2-Hydroxyphenethylamine

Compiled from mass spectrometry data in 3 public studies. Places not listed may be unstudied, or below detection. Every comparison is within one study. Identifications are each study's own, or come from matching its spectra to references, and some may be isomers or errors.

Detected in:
• feces (Homo sapiens) [1 study]
• blood serum (Mus musculus) [1 study]

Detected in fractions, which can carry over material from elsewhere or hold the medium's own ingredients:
• lymphoblastoid cell lines, culture medium (Homo sapiens) [1 study]

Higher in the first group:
• Crohn's disease vs non-IBD controls [human stool samples]: 3.7x (n=56)